## Polar metabolites in wild-type human HEK293T cells measured by GC-MS/MS

Wild-type HEK293T human embryonic kidney cells were grown in glucose-rich DMEM with fetal bovine serum and uridine. Polar metabolites were extracted with methanol–chloroform, chemically derivatised and measured by targeted gas chromatography–tandem mass spectrometry. These cells are the parental line for knockouts of respiratory chain subunits.

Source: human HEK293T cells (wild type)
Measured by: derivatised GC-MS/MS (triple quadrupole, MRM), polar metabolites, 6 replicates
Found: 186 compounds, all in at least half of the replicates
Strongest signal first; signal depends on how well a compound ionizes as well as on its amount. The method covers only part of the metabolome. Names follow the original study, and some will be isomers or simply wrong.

Threonine
Glutamine
Glycine
Phenylalanine
Alanine
Pyroglutamic acid
Aspartic acid
Leucine
Isoleucine
Tyrosine
Urea
Glucose
Lactic acid
Palmitic acid
Valine
Hydroxyproline
Cysteine
Serine
Cystathionine
Stearic acid
Asparagine
Taurine
Cholesterol
2-Oxoglutaric acid
Citric acid
Oleic acid
Lysine
Glycerol 3-phosphate
Creatinine
Beta-Alanine
Glycerol
Ornithine
Fructose
Fumaric acid
N-Acetylaspartic acid
Pyruvic acid
Inositol phosphate
Sorbose
Nicotinamide
Myristic acid
Galactitol
Glutathione
N-Acetylmethionine
Hypotaurine
Pantothenic acid
Methionine
Tryptophan
Hexanoic acid
Elaidic acid
Malic acid
Benzoic acid
N-Acetylserine
Acetoacetic acid
GABA
Nonanoic acid
2-Aminopimelic acid
2-Hydroxyglutaric acid
Dihydroxyacetone phosphate
Sucrose
Hydroxyphenyllactic acid
Uracil
Palmitoleic acid
2-Aminooctanoic acid
Threonic acid
Homocysteine
scyllo-Inositol
N-Formylmethionine
5-Aminovaleric acid
Glucose 6-phosphate
Norepinephrine
Tryptamine
Cadaverine
Arginine
Levoglucosan
3-Hydroxybutyric acid
Lactose
Succinic acid
3-Hydroxyisobutyric acid
Pyridoxine
N-Acetylglutamine
Ribitol
Octadecanol
Proline
Oxalic acid
Glycolic acid
4-Methyl-2-oxovaleric acid
Isocitric acid
Ethanolamine
1-Hexadecanol
Octanoic acid
Glyoxylic acid
N-Acetylglutamic acid
Decanoic acid
Dimethylglycine
Lauric acid
Pipecolic acid
Erythritol
Ribose 5-phosphate
Xanthylic acid
Hydroxypropionic acid
3-Phosphoglyceric acid
Mannose 6-phosphate
3-Hydroxyisovaleric acid
Mannitol
Cytosine
Dopamine
Methionine sulfone
Phosphoserine
Glutamic acid
Phosphoenolpyruvic acid
3-Methyl-2-oxovaleric acid
N-Acetylalanine
Arabitol
Heptadecanoic acid
Uridine
MG 18:0
Putrescine
Adenine
2-Aminobutyric acid
Eicosapentaenoic acid
Ribose
Glyceric acid
2-Hydroxybutyric acid
4-Coumaric acid
Tartaric acid
Adenosine
MG O-18:0
Glucaric acid
Arabinose
3-Sulfinoalanine
cis-Aconitic acid
Glutamic acid gamma-methyl ester
Glycyl-glycine
Octopamine
Maltose
Gluconic acid
Triethanolamine
Glyceraldehyde 3-phosphate
Serotonin
Glycerol 2-phosphate
3-Aminoisobutyric acid
Threitol
Xanthine
Glucosamine
2-Oxoisovaleric acid
Glutaric acid
3-Dehydroshikimic acid
Lactitol
2-Hydroxyisobutyric acid
Xylulose
2-Phosphoglyceric acid
Thymine
Ribulose
Dihydroxyacetone
Phosphoethanolamine
Uric acid
3-Hydroxyglutaric acid
Mesaconic acid
Sedoheptulose 7-phosphate
Methylmalonic acid
Adipic acid
Phenyllactic acid
2-Hydroxy-3-methylbutyric acid
Hydroquinone
Azelaic acid
Fucose
Maleic acid
Lathosterol
2-Deoxyribose
Xylitol
Citramalic acid
Saccharopine
Methylsuccinic acid
Coniferyl aldehyde
3-Hydroxy-3-methylglutaric acid
Salicylic acid
4-Hydroxybenzoic acid
Indoleacetic acid
Theanine
4-Hydroxyphenylacetic acid
Homoserine
Xylose
Pyrogallol
Oxaloacetic acid
Pimelic acid
Gallic acid

Free amino acids such as threonine, glutamine, glycine, phenylalanine and alanine are among the strongest signals, together with glucose. Glutamine and glutamate partly cyclise to pyroglutamic acid during derivatisation, which explains why pyroglutamic acid ranks high and glutamic acid ranks low.